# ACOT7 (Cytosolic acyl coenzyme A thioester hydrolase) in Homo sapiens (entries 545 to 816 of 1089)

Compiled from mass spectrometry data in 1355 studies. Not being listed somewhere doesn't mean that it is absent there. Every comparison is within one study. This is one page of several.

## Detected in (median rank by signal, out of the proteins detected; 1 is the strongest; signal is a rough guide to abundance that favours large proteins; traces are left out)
• HCC38 cells | no. 580 of 960 (1 study)
• TIG-3 cells | no. 1500 of 6700 (1 study)
• platelets | no. 1100 of 3500 (5 studies, 420 to 1600)
• valve interstitial cells | no. 1600 of 7600 (1 study)
• pleura | no. 1400 of 5500 (1 study)
• BT-20 cells | no. 1500 of 6000 (2 studies, 1000 to 1900)
• CD4+ CAR-T cells | no. 1400 of 5100 (1 study)
• anus | no. 960 of 2600 (1 study)
• A431/CCKBR cells | no. 1100 of 3500 (1 study)
• CD8+ T cell clones | no. 1000 of 2800 (1 study)
• myoblasts | no. 1000 of 2700 (2 studies, 730 to 1300)
• foreskin fibroblasts | no. 1100 of 3000 (3 studies, 850 to 1500)
• choroid plexus organoids | no. 1500 of 6300 (1 study)
• mature monocyte-derived dendritic cells (Homo sapiens with human herpesvirus 1) | no. 1200 of 3800 (1 study)
• SiHa cells | no. 740 of 1400 (1 study)
• A549-hACE2 cells (Homo sapiens with Severe acute respiratory syndrome coronavirus 2) | no. 1600 of 6700 (1 study)
• JSQ-3 cells | no. 1100 of 3300 (1 study)
• HepAD38 cells | no. 1300 of 4400 (1 study)
• SCC13 cells | no. 1300 of 4400 (1 study)
• mesenchymal stem cells | no. 1400 of 4800 (4 studies, 680 to 2600)
• KM12 cells | no. 1500 of 5500 (2 studies)
• Huh7 cells (Homo sapiens with Zika virus) | no. 850 of 1800 (1 study)
• tumor-associated macrophages | no. 1400 of 4700 (2 studies, 570 to 2200)
• LGG275 astrocytoma cells | no. 1500 of 5300 (1 study)
• NCI-H292 cells | no. 900 of 2000 (1 study)
• adipose-derived stem cells | no. 1100 of 3100 (1 study)
• stratum corneum | no. 1200 of 3500 (1 study)
• bone marrow mesenchymal stromal cells | no. 1400 of 4800 (2 studies, 1000 to 1800)
• colorectal tumor | no. 1300 of 4000 (5 studies, 290 to 1600)
• HEK293T cells (Homo sapiens with Severe acute respiratory syndrome coronavirus 2) | no. 1500 of 5200 (1 study)
• A549-hACE2 cells | no. 1700 of 6700 (1 study)
• monocyte-derived dendritic cells | no. 940 of 2100 (1 study)
• H226 cells | no. 1200 of 3100 (1 study)
• NB4 cells | no. 1500 of 4900 (2 studies, 1400 to 1500)
• intestinal epithelial cell monolayers | no. 1500 of 5500 (1 study)
• placental villi (Homo sapiens with Zika virus) | no. 1200 of 3200 (1 study)
• PLB-985 cells | no. 1600 of 5900 (1 study)
• LNCaP cells | no. 1500 of 5000 (8 studies, middle half 1400 to 1700)
• A549 cells (Homo sapiens with Simian adenovirus Y25 with Severe acute respiratory syndrome coronavirus 2) | no. 1700 of 6400 (1 study)
• sperm | no. 1300 of 4000 (7 studies, 1100 to 2200)
• induced regulatory T cells | no. 1200 of 3500 (1 study)
• Tig120 fibroblasts | no. 1200 of 3500 (1 study)
• MKL-1 cells (Homo sapiens with Merkel cell polyomavirus) | no. 1300 of 3900 (1 study)
• melanoma tumor | no. 1100 of 2700 (1 study)
• adrenal gland | no. 1800 of 6900 (2 studies)
• iPSC-derived cardiomyocytes | no. 1600 of 6000 (7 studies, 320 to 2400)
• NALM-6 cells | no. 1900 of 8100 (1 study)
• placental villi | no. 1200 of 3200 (1 study)
• kidney tubulointerstitium | no. 1800 of 6800 (1 study)
• SU.86.86 cells | no. 1900 of 7900 (1 study)
• pancreatic tumor | no. 2000 of 8200 (2 studies, 1800 to 2200)
• myoblasts (Homo sapiens with Zika virus) | no. 1200 of 3300 (1 study)
• MEL202 R625G-DEG cells | no. 1900 of 7900 (1 study)
• H1792 cells | no. 1200 of 2900 (1 study)
• EOL-1 cells | no. 1700 of 5900 (1 study)
• skin | no. 1300 of 3600 (8 studies, middle half 780 to 2000)
• differentiated neural progenitor cells | no. 1700 of 5900 (1 study)
• imBMEP-A cells | no. 1300 of 3500 (1 study)
• craniopharyngioma | no. 1300 of 3600 (1 study)
• aortic valve | no. 1400 of 3800 (1 study)
• OCI-AML3 cells | no. 1600 of 5100 (2 studies, 1100 to 2000)
• 3D bone model | no. 1300 of 3300 (1 study)
• kidney cortex | no. 1500 of 4600 (2 studies, 1400 to 1700)
• kidney | no. 1300 of 3400 (6 studies, 410 to 3000)
• UMRC-2 cells | no. 1100 of 2400 (1 study)
• blood serum | no. 820 of 1300 (1 study)
• lung | no. 1900 of 7300 (4 studies, 1200 to 3500)
• temporal artery | no. 1500 of 4200 (1 study)
• patient-derived tumoroids | no. 1800 of 6600 (1 study)
• AML cells | no. 1700 of 5800 (4 studies, 520 to 4100)
• iPSC-derived microglia | no. 1900 of 6700 (2 studies, 1700 to 2000)
• Huh1 cells | no. 1700 of 5900 (2 studies, 1100 to 2400)
• PEO1 cells | no. 1800 of 6300 (1 study)
• coronary artery smooth muscle cells | no. 1400 of 3600 (2 studies, 1200 to 1500)
• OCI-Ly1 cells | no. 2100 of 7900 (1 study)
• tonsil | no. 1600 of 5000 (1 study)
• H4 cells | no. 1700 of 5100 (1 study)
• Huh7 cells (Homo sapiens with Poliovirus) | no. 980 of 1800 (1 study)
• HMC3 cells | no. 2100 of 8100 (2 studies, 1500 to 2700)
• microglia | no. 2000 of 7200 (1 study)
• ovarian tumor | no. 2000 of 7300 (3 studies, 1900 to 3000)
• THP-1 macrophages | no. 1700 of 4900 (7 studies, 1500 to 2400)
• pancreatic cancer cell lines | no. 1400 of 3500 (1 study)
• esophagus | no. 1400 of 3400 (5 studies, 1100 to 1900)
• breast cell lines | no. 1200 of 2300 (1 study)
• VCaP cells | no. 1900 of 6300 (2 studies, 1500 to 2300)
• iPSC-derived macrophages | no. 1600 of 4500 (4 studies, 960 to 2400)
• monocyte-derived macrophages | no. 1700 of 5000 (8 studies, middle half 1200 to 2300)
• LS1034 cells | no. 2100 of 7900 (1 study)
• LNCaP AI cells | no. 2000 of 6700 (1 study)
• MCF7 and T47D cells | no. 2100 of 7400 (1 study)
• Capan-2 cells | no. 1500 of 3700 (2 studies, 1000 to 1900)
• intrahepatic cholangiocarcinoma cell lines | no. 1300 of 2700 (1 study)
• HPAF-II cells | no. 1300 of 2700 (3 studies, 1100 to 1400)
• occipital artery | no. 1600 of 4200 (1 study)
• cardiac organoids | no. 1800 of 5200 (2 studies, 1500 to 2100)
• testis | no. 1900 of 5700 (1 study)
• proximal tubular epithelial cells | no. 2000 of 6400 (1 study)
• colorectal adenoma | no. 1800 of 5200 (2 studies, 1300 to 2300)
• HFE145 cells | no. 1200 of 2400 (1 study)
• Huh7 cells (Homo sapiens with SARS coronavirus) | no. 2100 of 6500 (1 study)
• lung tumor | no. 1900 of 5700 (4 studies, 1400 to 2400)
• A549 cells (Homo sapiens with Human adenovirus C serotype 5) | no. 1900 of 5600 (1 study)
• thymus | no. 1400 of 3100 (1 study)
• ReN-derived astrocytes | no. 1200 of 2300 (1 study)
• jejunal mucosa | no. 2100 of 6400 (1 study)
• seminal vesicle | no. 1100 of 1800 (1 study)
• olfactory mucosa | no. 1500 of 3300 (1 study)
• acute myeloid leukemia cells | no. 1700 of 4300 (1 study)
• pancreatic β-like cell spheroids | no. 1300 of 2400 (1 study)
• SUIT-2.028 cells | no. 1100 of 1700 (1 study)
• intestinal organoid monolayers (Homo sapiens with microbial community) | no. 2100 of 6300 (1 study)
• fibroblasts (Homo sapiens with Human betaherpesvirus 5) | no. 2200 of 6900 (1 study)
• CHP-212 cells | no. 1200 of 1900 (1 study)
• articular chondrocytes | no. 2300 of 7200 (1 study)
• granulosa cells | no. 1700 of 4000 (4 studies, 1000 to 2800)
• AML blasts | no. 2000 of 5800 (2 studies, 790 to 3300)
• pancreatic ductal adenocarcinoma xenograft (Homo sapiens with Mus musculus) | no. 1400 of 2800 (1 study)
• intracellular in epithelial cells (Pseudomonas aeruginosa with Homo sapiens) | no. 1800 of 4200 (1 study)
• tumor | no. 2200 of 6200 (1 study)
• urothelial tumoroids | no. 1700 of 3800 (1 study)
• breast | no. 2300 of 6600 (2 studies, 1700 to 2800)
• hepatic progenitor cells | no. 1600 of 3400 (1 study)
• amniotic fluid cells | no. 1400 of 2700 (1 study)
• cultured adipocytes | no. 2200 of 6000 (1 study)
• kidney organoids | no. 1700 of 3500 (1 study)
• PL45 cells | no. 1400 of 2500 (1 study)
• HepaRG cells | no. 1300 of 2200 (2 studies, 1300 to 1400)
• retinal pigment epithelium | no. 2400 of 7100 (1 study)
• colon | no. 1900 of 4400 (5 studies, 1500 to 2100)
• synovial fibroblasts | no. 2300 of 6000 (1 study)
• SQ20B cells | no. 1700 of 3200 (1 study)
• 1BR3-hTERT cells | no. 2500 of 7400 (1 study)
• JJN-3 cells | no. 2700 of 8400 (1 study)
• ileum | no. 1800 of 3500 (1 study)
• colon mucosa | no. 1800 of 3700 (4 studies, 1800 to 2400)
• skin-derived mast cells | no. 1900 of 4100 (1 study)
• SNU-423 cells | no. 2400 of 6600 (1 study)
• RH36 cells | no. 2000 of 4300 (1 study)
• placenta | no. 1500 of 2500 (1 study)
• pancreatic neuroendocrine neoplasm | no. 2500 of 7000 (1 study)
• myocardium | no. 2300 of 6000 (1 study)
• THP-1 macrophages (Homo sapiens with Vaccinia virus) | no. 2600 of 7200 (1 study)
• mesangial cells | no. 2500 of 6800 (1 study)
• skin mast cells | no. 1700 of 2900 (1 study)
• thyroid gland | no. 2000 of 4100 (2 studies, 1900 to 2100)
• ascending colon | no. 1500 of 2300 (1 study)
• peripheral blood leukocytes | no. 2000 of 4100 (1 study)
• CHME3 cells | no. 1900 of 3800 (1 study)
• adrenal medulla | no. 1500 of 2400 (1 study)
• hepatocyte-like cells | no. 1800 of 3300 (1 study)
• ABC-1 cells | no. 1800 of 3300 (1 study)
• breast tumor | no. 2100 of 4400 (6 studies, 1200 to 2400)
• Huh7 cells (Homo sapiens with MERS coronavirus) | no. 2600 of 6900 (1 study)
• prostate tumor orthograft (Homo sapiens with Mus musculus) | no. 1700 of 3000 (1 study)
• H1975 cells | no. 1700 of 3000 (1 study)
• jejunal enterocytes | no. 2500 of 6200 (1 study)
• skin tumor | no. 2600 of 6500 (1 study)
• carotid atherosclerotic plaque | no. 2100 of 4400 (1 study)
• adipose tissue mast cells | no. 1700 of 3000 (1 study)
• NCI-H929 cells | no. 2900 of 8500 (1 study)
• hTERT-BJ-5ta fibroblasts | no. 1500 of 2300 (1 study)
• ML-2 cells | no. 2400 of 5800 (1 study)
• HFF-1 cells (Homo sapiens with Monkeypox virus) | no. 1800 of 3000 (1 study)
• stem cell-derived islets | no. 2200 of 4700 (1 study)
• anterior lens capsule | no. 2400 of 5500 (1 study)
• CD4+CCR6+ T cells | no. 2300 of 5000 (1 study)
• induced hepatocytes | no. 2500 of 5900 (1 study)
• MKN45 cells | no. 1600 of 2400 (1 study)
• BeWo b30 cells | no. 2100 of 4000 (1 study)
• D283 Med cells | no. 3300 of 9600 (1 study)
• thoracic aorta | no. 2800 of 6800 (1 study)
• naive pluripotent stem cells | no. 2200 of 4300 (1 study)
• esophageal epithelium | no. 1700 of 2500 (1 study)
• MM6 cells | no. 2600 of 5900 (1 study)
• Hep3B2.1-7 cells | no. 2800 of 6600 (1 study)
• CD34+ bone marrow cells | no. 2200 of 4100 (1 study)
• intermediate monocytes | no. 2200 of 4100 (1 study)
• OCI-AML2 cells | no. 2700 of 6100 (1 study)
• pheochromocytoma cells | no. 2100 of 3600 (1 study)
• peripheral blood AML blasts | no. 2600 of 5500 (1 study)
• peripheral blood mononuclear cells | no. 2800 of 6100 (4 studies, 2000 to 3100)
• peripheral blood leukemia cells | no. 2700 of 5600 (3 studies, 2400 to 3000)
• iris | no. 1900 of 2800 (1 study)
• ovarian carcinoma | no. 2300 of 4400 (1 study)
• liver | no. 2600 of 5100 (9 studies, middle half 1800 to 3200)
• urinary bladder | no. 2500 of 4600 (1 study)
• Mono-Mac-6 cells | no. 2800 of 6000 (1 study)
• cartilage chondrocytes | no. 2100 of 3100 (1 study)
• liver spheroids | no. 3000 of 5900 (1 study)
• pancreas | no. 3000 of 6300 (2 studies, 2200 to 3900)
• macrophages | no. 2400 of 3600 (2 studies, 2100 to 2600)
• right atrium | no. 2900 of 5200 (2 studies, 2800 to 2900)
• HFF cells infected with parasites (Toxoplasma gondii with Homo sapiens) | no. 2500 of 4000 (1 study)
• pancreatic islets | no. 3300 of 6900 (1 study)
• iPSC-derived retinal pigment epithelium | no. 3500 of 7600 (1 study)
• honeycomb cyst airway | no. 2400 of 3500 (1 study)
• skull bone marrow | no. 2700 of 4300 (1 study)
• skull | no. 2800 of 4200 (2 studies, 2300 to 3300)
• left atrium | no. 3300 of 5300 (1 study)
• pancreatic stroma | no. 3400 of 5300 (1 study)
• heart left ventricle | no. 3900 of 6800 (2 studies, 3400 to 4500)
• pelvis bone marrow | no. 3600 of 5500 (1 study)
• vertebra bone marrow | no. 3700 of 5400 (1 study)
• left ventricle | no. 4200 of 6700 (2 studies, 4000 to 4300)
• exocrine pancreas | no. 4200 of 6700 (1 study)
• memory T cells | no. 3800 of 5500 (1 study)
• vertebra | no. 3900 of 5700 (1 study)
• synovial membrane | no. 4700 of 7000 (1 study)

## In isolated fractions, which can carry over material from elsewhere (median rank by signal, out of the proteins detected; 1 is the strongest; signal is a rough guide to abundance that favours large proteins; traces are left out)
• iPSC-derived motor neurons, synaptosomes | no. 98 of 3300 (1 study)
• Brodmann area 39 cortex, sarkosyl-insoluble fraction | no. 96 of 1200 (1 study)
• HEK293F cells, cytoplasm | no. 230 of 5700 (1 study)
• fetal cortex cerebroids, soluble ECM fraction | no. 170 of 2800 (1 study)
• angular gyrus, sarkosyl-insoluble fraction | no. 280 of 7500 (1 study)
• engineered vascular tissue, ECM-enriched extract (guanidine) | no. 290 of 7800 (1 study)
• fibroblasts, cytosol | no. 260 of 6100 (1 study)
• fibroblasts, cytosol (Homo sapiens with Murine respirovirus) | no. 260 of 5900 (1 study)
• brain, total lysate | no. 110 of 1100 (1 study)
• hippocampus, lysis buffer extract | no. 230 of 4300 (1 study)
• white matter, extracellular vesicles | no. 210 of 3500 (1 study)
• angular gyrus, Sarkosyl-soluble fraction | no. 230 of 4000 (1 study)
• SH-SY5Y cells, mitochondria | no. 210 of 3000 (1 study)
• MIA PaCa-2 cells, soluble fraction | no. 180 of 2000 (1 study)
• fetal cortex cerebroids, insoluble extracellular matrix fraction | no. 210 of 2500 (1 study)
• HEK293 cells, cytosol | no. 250 of 3500 (1 study)
• MT-2 cells, culture medium (Homo sapiens with human T-lymphotropic virus 1) | no. 140 of 830 (1 study)
• SiHa cells, cytoplasm | no. 230 of 2200 (1 study)
• engineered vascular tissue, soluble extract | no. 440 of 8100 (1 study)
• HEK293T cells, lysosomes | no. 270 of 2700 (1 study)
• Expi293F cells, extracellular vesicles | no. 280 of 2900 (1 study)
• Jurkat cells, extracellular vesicles | no. 290 of 3100 (2 studies, 220 to 360)
• fetal cortex cerebroids, cellular CHAPS-soluble fraction | no. 270 of 2700 (1 study)
• MDA-MB-231 cells, sheddome supernatant | no. 250 of 2100 (1 study)
• HEK293 cells, soluble fraction | no. 370 of 4300 (1 study)
• cerebral cortex, synaptoneurosomes | no. 410 of 5400 (1 study)
• iPSC-derived cortical neurons, insoluble fraction | no. 320 of 3200 (1 study)
• brain white matter, myelin | no. 390 of 4600 (1 study)
• BEAS-2B cells, cytoplasm | no. 380 of 3800 (1 study)
• H522 cells, culture medium | no. 220 of 1300 (1 study)
• MDA-MB-231 cells, cytosol | no. 400 of 4200 (1 study)
• LAPC-4 cells, extracellular vesicles | no. 470 of 5600 (1 study)
• prefrontal cortex, large extracellular vesicles | no. 160 of 620 (1 study)
• spinal cord, insoluble fraction | no. 170 of 690 (1 study)
• brain, sarkosyl-insoluble fraction | no. 320 of 2500 (1 study)
• brain, extracellular vesicles | no. 330 of 2400 (2 studies, 230 to 420)
• BLaER1 cells, chromatin | no. 470 of 4800 (1 study)
• IMR-90 cells, insoluble fraction | no. 590 of 7300 (1 study)
• frontal cortex, aggregate-depleted supernatant | no. 280 of 1500 (1 study)
• frontal cortex, sarkosyl-insoluble fraction | no. 350 of 2100 (1 study)
• cingulate gyrus, sarkosyl-insoluble fraction | no. 250 of 1100 (1 study)
• DiFi cells, extracellular nanoparticles | no. 280 of 1300 (1 study)
• cancer-associated myofibroblasts, culture medium | no. 240 of 1000 (1 study)
• frontal cortex, high-speed pellet | no. 260 of 1100 (1 study)
• MIA PaCa-2 cells, culture medium | no. 400 of 2600 (2 studies, 380 to 420)
• spinal cord, synaptoneurosomes | no. 590 of 5500 (1 study)
• KE-37 cells, centrosomes | no. 440 of 3000 (1 study)
• HCT116 cells, culture medium | no. 390 of 2400 (2 studies, 250 to 530)
• HCT116 cells, cytoplasm | no. 440 of 3000 (2 studies, 250 to 630)
• substantia nigra pars compacta, neuromelanin granules | no. 280 of 1200 (1 study)
• BJAB cells, cell surface | no. 250 of 940 (1 study)
• hippocampus, RIPA buffer extract | no. 540 of 4200 (1 study)
• metastatic melanoma tissue, extracellular vesicles | no. 660 of 6000 (1 study)
• HBEC34-KT cells, culture medium | no. 600 of 5000 (1 study)
• OE21 cells, culture medium | no. 300 of 1200 (1 study)
• glioblastoma cells, culture medium | no. 420 of 2400 (1 study)
• iPSC-derived astrocytes, extracellular vesicles (Homo sapiens with JC polyomavirus) | no. 520 of 3600 (1 study)
• HEK293F cells, cytosol | no. 460 of 2900 (1 study)
• K562 cells, NP-40-soluble fraction | no. 640 of 5400 (1 study)
• 16HBE14o- cells, microvesicles | no. 540 of 3800 (1 study)
• substantia nigra, neuromelanin granules | no. 370 of 1800 (1 study)
• HT-1197 cells, amyloid fraction | no. 340 of 1500 (1 study)
• HCT116 cells, extracellular vesicles | no. 390 of 1800 (1 study)